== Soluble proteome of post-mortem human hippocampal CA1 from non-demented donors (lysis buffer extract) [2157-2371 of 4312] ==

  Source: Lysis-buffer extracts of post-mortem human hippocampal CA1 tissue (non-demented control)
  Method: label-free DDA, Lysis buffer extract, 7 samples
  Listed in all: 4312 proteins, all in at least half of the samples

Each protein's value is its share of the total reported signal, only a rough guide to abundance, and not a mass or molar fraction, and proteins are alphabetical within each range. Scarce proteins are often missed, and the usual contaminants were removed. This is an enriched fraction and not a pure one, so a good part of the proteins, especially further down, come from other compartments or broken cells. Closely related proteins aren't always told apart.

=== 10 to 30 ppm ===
  Phosphatidylserine lipase ABHD16A (ABHD16A): usual location: membrane
  Actin-like protein 6A (ACTL6A): usual location: nucleus
  Adenosine deaminase (ADA): usual location: cell membrane and cell junction
  Adenylosuccinate synthetase isozyme 2 (ADSS2): usual location: cytoplasm and mitochondrion
  Afamin (AFM): usual location: secreted
  Aldehyde dehydrogenase family 16 member A1 (ALDH16A1)
  Annexin A3 (ANXA3)
  Adenomatous polyposis coli protein (APC): usual location: cell junction and adherens junction
  Rho guanine nucleotide exchange factor 11 (ARHGEF11): usual location: cytoplasm and membrane
  ADP-ribosylation factor-like protein 8A (ARL8A): usual location: late endosome membrane and lysosome
  ATP synthase subunit epsilon-like protein, mitochondrial (ATP5F1EP2): usual location: mitochondrion
  Renin receptor (ATP6AP2): usual location: endoplasmic reticulum and lysosome
  V-type proton ATPase subunit d 1 (ATP6V0D1): usual location: membrane and lysosome
  Phospholipid-transporting ATPase IA (ATP8A1): usual location: cytoplasmic vesicle and secretory vesicle
  Ataxin-2 (ATXN2): usual location: cytoplasm
  Brain and acute leukemia cytoplasmic protein (BAALC): usual location: cytoplasm and synapse
  Pre-mRNA-splicing factor SPF27 (BCAS2): usual location: nucleus and nucleolus
  2-oxoisovalerate dehydrogenase subunit beta, mitochondrial (BCKDHB): usual location: mitochondrion
  3'(2'),5'-bisphosphate nucleotidase 1 (BPNT1)
  Transcription factor BTF3 homolog 4 (BTF3L4)
  UPF0235 protein C15orf40 (C15orf40)
  Carbonic anhydrase 14 (CA14): usual location: membrane
  Calcium-binding protein 39 (CAB39): usual location: cytoplasm
  Voltage-dependent L-type calcium channel subunit beta-2 (CACNB2): usual location: cell membrane and sarcolemma
  Calcyclin-binding protein (CACYBP): usual location: nucleus and cytoplasm
  Calcium/calmodulin-dependent protein kinase II inhibitor 1 (CAMK2N1): usual location: synapse and cell projection
  Calpain-2 catalytic subunit (CAPN2): usual location: cytoplasm and cell membrane
  Coiled-coil and C2 domain-containing protein 1B (CC2D1B): usual location: nucleus
  Copper chaperone for superoxide dismutase (CCS): usual location: cytoplasm
  Cyclin-dependent kinase 2-associated protein 2 (CDK2AP2): usual location: cytoplasm and nucleus
  Complement factor H (CFH): usual location: secreted
  Complement factor I (CFI): usual location: secreted and extracellular space
  Cx9C motif-containing protein 4 (CMC4): usual location: mitochondrion
  Calponin-1 (CNN1)
  Contactin-2 (CNTN2): usual location: cell membrane
  Cytochrome c oxidase assembly factor 4 homolog, mitochondrial (COA4): usual location: mitochondrion
  Collagen alpha-1(I) chain (COL1A1): usual location: secreted and extracellular space
  Collagen alpha-2(I) chain (COL1A2): usual location: secreted and extracellular space
  Collagen alpha-2(IX) chain (COL9A2): usual location: secreted and extracellular space
  Coordinator of PRMT5 and differentiation stimulator (COPRS): usual location: nucleus
  COP9 signalosome complex subunit 7a (COPS7A): usual location: cytoplasm and nucleus
  Oxygen-dependent coproporphyrinogen-III oxidase, mitochondrial (CPOX): usual location: mitochondrion
  Capping protein-inhibiting regulator of actin dynamics (CRACD): usual location: cytoplasm and cytosol
  Spliceosome-associated protein CWC15 homolog (CWC15): usual location: nucleus
  Cytochrome b5 (CYB5A): usual location: endoplasmic reticulum and microsome membrane
  D-2-hydroxyglutarate dehydrogenase, mitochondrial (D2HGDH): usual location: mitochondrion
  Probable ATP-dependent RNA helicase DDX6 (DDX6): usual location: cytoplasm and p-body
  D-glutamate cyclase, mitochondrial (DGLUCY): usual location: mitochondrion
  116 kDa U5 small nuclear ribonucleoprotein component (EFTUD2): usual location: nucleus
  Epidermal growth factor receptor (EGFR): usual location: cell membrane and endoplasmic reticulum
  Eukaryotic initiation factor 4A-III (EIF4A3): usual location: nucleus and cytoplasm
  Endonuclease domain-containing 1 protein (ENDOD1): usual location: secreted
  Mammalian ependymin-related protein 1 (EPDR1): usual location: lysosome and secreted
  Espin (ESPN): usual location: cytoplasm and cytoskeleton
  Phenylalanine--tRNA ligase alpha subunit (FARSA): usual location: cytoplasm
  Adrenodoxin, mitochondrial (FDX1): usual location: mitochondrion
  Gamma-aminobutyric acid type B receptor subunit 2 (GABBR2): usual location: cell membrane and postsynaptic cell membrane
  Glycine amidinotransferase, mitochondrial (GATM): usual location: mitochondrion and cytoplasm
  Glutathione hydrolase 1 proenzyme (GGT1): usual location: cell membrane
  Gap junction alpha-3 protein (GJA3): usual location: cell membrane and cell junction
  Ganglioside GM2 activator (GM2A): usual location: lysosome
  Guanine nucleotide-binding protein G(z) subunit alpha (GNAZ): usual location: membrane
  Glutathione S-transferase Mu 5 (GSTM5): usual location: cytoplasm
  General transcription factor II-I (GTF2I): usual location: cytoplasm and nucleus
  Histone H2B type 2-F (H2BC18): usual location: nucleus and chromosome
  Very-long-chain (3R)-3-hydroxyacyl-CoA dehydratase 3 (HACD3): usual location: endoplasmic reticulum
  Hemoglobin subunit gamma-1 (HBG1)
  5'-deoxynucleotidase HDDC2 (HDDC2)
  Hepatoma-derived growth factor-related protein 2 (HDGFL2): usual location: nucleus and cytoplasm
  3-hydroxyisobutyryl-CoA hydrolase, mitochondrial (HIBCH): usual location: mitochondrion
  Heterogeneous nuclear ribonucleoprotein H2 (HNRNPH2): usual location: nucleus and nucleoplasm
  Heterogeneous nuclear ribonucleoprotein H3 (HNRNPH3): usual location: nucleus
  (3R)-3-hydroxyacyl-CoA dehydrogenase (HSD17B8): usual location: mitochondrion
  Isopentenyl-diphosphate Delta-isomerase 1 (IDI1): usual location: peroxisome
  Immunoglobulin-binding protein 1 (IGBP1): usual location: cytoplasm
  Insulin-like growth factor-binding protein 5 (IGFBP5): usual location: secreted and cytoplasm
  Insulin receptor (INSR): usual location: cell membrane and late endosome
  Importin-7 (IPO7): usual location: cytoplasm and nucleus
  IQ motif and SEC7 domain-containing protein 3 (IQSEC3): usual location: cytoplasm and postsynaptic density
  T-cell immunomodulatory protein (ITFG1): usual location: secreted and membrane
  UPF0606 protein KIAA1549L (KIAA1549L): usual location: membrane
  Mast/stem cell growth factor receptor Kit (KIT): usual location: cell membrane and cytoplasm
  Kinesin light chain 4 (KLC4): usual location: cytoplasm and cytoskeleton
  Laminin subunit alpha-5 (LAMA5): usual location: secreted and extracellular space
  Plastin-2 (LCP1): usual location: cytoplasm and cytoskeleton
  L-lactate dehydrogenase A-like 6A (LDHAL6A): usual location: cytoplasm
  Galectin-8 (LGALS8): usual location: cytoplasmic vesicle and cytoplasm
  LIM domain and actin-binding protein 1 (LIMA1): usual location: cytoplasm and cell junction
  Protein lin-7 homolog A (LIN7A): usual location: cell membrane and basolateral cell membrane
  Serine/threonine-protein kinase LMTK3 (LMTK3): usual location: membrane and cell projection
  Lysophosphatidylcholine acyltransferase 2 (LPCAT2): usual location: endoplasmic reticulum and Golgi
  U6 snRNA-associated Sm-like protein LSm2 (LSM2): usual location: nucleus
  U6 snRNA-associated Sm-like protein LSm4 (LSM4): usual location: nucleus
  Lactotransferrin (LTF): usual location: secreted and cytoplasmic granule
  Leucine zipper protein 1 (LUZP1): usual location: cytoplasm and cytoskeleton
  Leucine zipper putative tumor suppressor 3 (LZTS3): usual location: synapse and postsynaptic density
  Cation-dependent mannose-6-phosphate receptor (M6PR): usual location: lysosome
  Melanoma-associated antigen D2 (MAGED2)
  Beta-mannosidase (MANBA): usual location: lysosome
  Mesencephalic astrocyte-derived neurotrophic factor (MANF): usual location: secreted and endoplasmic reticulum
  Methionine--tRNA ligase, cytoplasmic (MARS1): usual location: cytoplasm and cytosol
  Multiple epidermal growth factor-like domains protein 9 (MEGF9): usual location: membrane
  Migration and invasion enhancer 1 (MIEN1): usual location: cytoplasm and cytosol
  Myocardin-related transcription factor B (MRTFB): usual location: nucleus
  Mitochondrial amidoxime-reducing component 1 (MTARC1): usual location: mitochondrion and membrane
  Matrix-remodeling-associated protein 7 (MXRA7): usual location: membrane
  NEDD8-activating enzyme E1 regulatory subunit (NAE1): usual location: cell membrane
  Nck-associated protein 1 (NCKAP1): usual location: cell membrane and cell projection
  Nicastrin (NCSTN): usual location: membrane and cytoplasmic vesicle membrane
  Cytochrome c oxidase subunit NDUFA4 (NDUFA4): usual location: mitochondrion
  NADH dehydrogenase [ubiquinone] 1 beta subcomplex subunit 10 (NDUFB10): usual location: mitochondrion
  NADH dehydrogenase [ubiquinone] iron-sulfur protein 4, mitochondrial (NDUFS4): usual location: mitochondrion
  NADH dehydrogenase [ubiquinone] iron-sulfur protein 5 (NDUFS5): usual location: mitochondrion
  NHL repeat-containing protein 3 (NHLRC3): usual location: secreted
  Protein NipSnap homolog 2 (NIPSNAP2): usual location: mitochondrion
  Protein NipSnap homolog 3A (NIPSNAP3A): usual location: cytoplasm and cytosol
  Neurolysin, mitochondrial (NLN): usual location: mitochondrion and cytoplasm
  Glycylpeptide N-tetradecanoyltransferase 2 (NMT2): usual location: cytoplasm and membrane
  Neurexin-1 (NRXN1): usual location: presynaptic cell membrane
  Opioid growth factor receptor (OGFR): usual location: cytoplasm and nucleus
  Opalin (OPALIN): usual location: cell membrane
  Deubiquitinase OTUD6B (OTUD6B)
  Platelet-activating factor acetylhydrolase IB subunit alpha1 (PAFAH1B3): usual location: cytoplasm
  Serine/threonine-protein kinase PAK 2 (PAK2): usual location: cytoplasm and nucleus
  PRKC apoptosis WT1 regulator protein (PAWR): usual location: cytoplasm and nucleus
  Phenazine biosynthesis-like domain-containing protein (PBLD)
  Pterin-4-alpha-carbinolamine dehydratase 2 (PCBD2)
  Programmed cell death protein 10 (PDCD10): usual location: cytoplasm and Golgi
  Programmed cell death protein 6 (PDCD6): usual location: endoplasmic reticulum and cytoplasmic vesicle
  PDZ and LIM domain protein 4 (PDLIM4): usual location: cytoplasm and cytoskeleton
  Proenkephalin-B (PDYN): usual location: secreted
  PEX5-related protein (PEX5L): usual location: cytoplasm and membrane
  6-phosphofructo-2-kinase/fructose-2,6-bisphosphatase 2 (PFKFB2)
  Geranylgeranyl transferase type-1 subunit beta (PGGT1B)
  Phosphatidylinositol 4-kinase alpha (PI4KA): usual location: cytoplasm and cell membrane
  Phosphatidylinositol 5-phosphate 4-kinase type-2 alpha (PIP4K2A): usual location: cell membrane and nucleus
  Phosphatidylinositol transfer protein alpha isoform (PITPNA): usual location: cytoplasm and nucleus
  Phosphatidylinositol transfer protein beta isoform (PITPNB): usual location: Golgi and endoplasmic reticulum
  E3 ubiquitin-protein ligase Praja-2 (PJA2): usual location: cytoplasm and cell membrane
  cAMP-dependent protein kinase inhibitor gamma (PKIG)
  Inactive phospholipase C-like protein 1 (PLCL1): usual location: cytoplasm
  Pleckstrin homology domain-containing family A member 5 (PLEKHA5): usual location: cytoplasm
  Plexin domain-containing protein 2 (PLXDC2): usual location: membrane
  Plexin-A4 (PLXNA4): usual location: cell membrane
  Xaa-Arg dipeptidase (PM20D2)
  DNA-directed RNA polymerase II subunit RPB1 (POLR2A): usual location: nucleus and cytoplasm
  DNA-directed RNA polymerase II subunit RPB2 (POLR2B): usual location: nucleus
  Liprin-alpha-3 (PPFIA3): usual location: cytoplasm and cytoplasmic vesicle
  Serine/threonine-protein phosphatase PP1-alpha catalytic subunit (PPP1CA): usual location: cytoplasm and nucleus
  Serine/threonine-protein phosphatase 2A catalytic subunit beta isoform (PPP2CB): usual location: cytoplasm and nucleus
  Serine/threonine-protein phosphatase 6 regulatory subunit 3 (PPP6R3): usual location: cytoplasm and nucleus
  Phosphoribosyltransferase domain-containing protein 1 (PRTFDC1)
  26S proteasome regulatory subunit 4 (PSMC1): usual location: cytoplasm and nucleus
  PSME3-interacting protein (PSME3IP1): usual location: nucleus
  Polypyrimidine tract-binding protein 1 (PTBP1): usual location: nucleus
  Focal adhesion kinase 1 (PTK2): usual location: cell junction and focal adhesion
  Receptor-type tyrosine-protein phosphatase alpha (PTPRA): usual location: cell membrane and cell junction
  Poly(U)-binding-splicing factor PUF60 (PUF60): usual location: nucleus
  RalA-binding protein 1 (RALBP1): usual location: cell membrane and cytoplasm
  Rap1 GTPase-activating protein 2 (RAP1GAP2): usual location: cytoplasm and perinuclear region
  Ras-related protein Rap-2b (RAP2B): usual location: recycling endosome membrane
  Regulator of G-protein signaling 12 (RGS12): usual location: nucleus and cytoplasm
  Ribonuclease pancreatic (RNASE1): usual location: secreted
  Replication protein A 70 kDa DNA-binding subunit (RPA1): usual location: nucleus and pml body
  Large ribosomal subunit protein uL24 (RPL26): usual location: cytoplasm
  Large ribosomal subunit protein uL18 (RPL5): usual location: cytoplasm and nucleus
  Large ribosomal subunit protein uL2 (RPL8): usual location: cytoplasm
  Small ribosomal subunit protein uS8 (RPS15A): usual location: cytoplasm and nucleus
  Small ribosomal subunit protein eS27 (RPS27): usual location: cytoplasm and nucleus
  Small ribosomal subunit protein eS4, X isoform (RPS4X): usual location: cytoplasm and nucleus
  DNA-binding protein SATB2 (SATB2): usual location: nucleus
  Ribosome maturation protein SBDS (SBDS): usual location: cytoplasm and nucleus
  Scavenger receptor class B member 1 (SCARB1): usual location: cell membrane and membrane
  Protein SCO1 homolog, mitochondrial (SCO1): usual location: mitochondrion
  Splicing factor 3A subunit 3 (SF3A3): usual location: nucleus
  Sedoheptulokinase (SHPK): usual location: cytoplasm
  Vesicular glutamate transporter 1 (SLC17A7): usual location: cytoplasmic vesicle and secretory vesicle
  Mitochondrial 2-oxoglutarate/malate carrier protein (SLC25A11): usual location: mitochondrion
  Long-chain fatty acid transport protein 1 (SLC27A1): usual location: cell membrane and endomembrane system
  Band 3 anion transport protein (SLC4A1): usual location: cell membrane and basolateral cell membrane
  Sodium- and chloride-dependent transporter XTRP3 (SLC6A20): usual location: apical cell membrane
  Sphingomyelin phosphodiesterase 3 (SMPD3): usual location: Golgi and cell membrane
  Small nuclear ribonucleoprotein Sm D1 (SNRPD1): usual location: cytoplasm and cytosol
  Sorting nexin-12 (SNX12): usual location: membrane
  Testican-1 (SPOCK1): usual location: secreted and extracellular space
  SPRY domain-containing protein 4 (SPRYD4)
  Spectrin beta chain, erythrocytic (SPTB): usual location: cytoplasm and cytoskeleton
  Sequestosome-1 (SQSTM1): usual location: cytoplasmic vesicle and autophagosome
  Steroid receptor RNA activator 1 (SRA1): usual location: nucleus and cytoplasm
  Signal recognition particle receptor subunit beta (SRPRB): usual location: endoplasmic reticulum
  Stathmin-2 (STMN2): usual location: cytoplasm and perinuclear region
  Stomatin (STOM): usual location: cell membrane and cytoplasm
  E3 ubiquitin-protein ligase CHIP (STUB1): usual location: cytoplasm and nucleus
  Synaptotagmin-12 (SYT12): usual location: cytoplasmic vesicle and secretory vesicle
  TATA-binding protein-associated factor 2N (TAF15): usual location: nucleus and cytoplasm
  Transcription elongation factor A protein-like 2 (TCEAL2): usual location: nucleus
  Transcription elongation factor A protein-like 4 (TCEAL4): usual location: nucleus
  Testin (TES): usual location: cytoplasm and cell junction
  Mitochondrial import inner membrane translocase subunit Tim9 (TIMM9): usual location: mitochondrion
  Transmembrane 9 superfamily member 3 (TM9SF3): usual location: membrane
  Transmembrane emp24 domain-containing protein 7 (TMED7): usual location: endoplasmic reticulum and Golgi
  Thioredoxin-related transmembrane protein 2 (TMX2): usual location: endoplasmic reticulum and mitochondrion
  Torsin-1A-interacting protein 1 (TOR1AIP1): usual location: nucleus
  Protein tweety homolog 1 (TTYH1): usual location: cell membrane
  Twinfilin-1 (TWF1): usual location: cytoplasm and cytoskeleton
  Thioredoxin domain-containing protein 5 (TXNDC5): usual location: endoplasmic reticulum
  Ubiquitin-conjugating enzyme E2 Z (UBE2Z): usual location: cytoplasm and nucleus
  Ubiquilin-2 (UBQLN2): usual location: cytoplasm and nucleus
  Vesicle-associated membrane protein 1 (VAMP1): usual location: cytoplasmic vesicle and secretory vesicle
  Vacuolar protein-sorting-associated protein 25 (VPS25): usual location: cytoplasm and endosome membrane
  Vacuolar protein sorting-associated protein VTA1 homolog (VTA1): usual location: cytoplasm and endosome membrane
  WW domain-binding protein 11 (WBP11): usual location: nucleus and cytoplasm
  WD repeat-containing protein 91 (WDR91): usual location: early endosome membrane and late endosome membrane
  Zinc finger RNA-binding protein (ZFR): usual location: nucleus and cytoplasm
  Zinc finger Ran-binding domain-containing protein 2 (ZRANB2): usual location: nucleus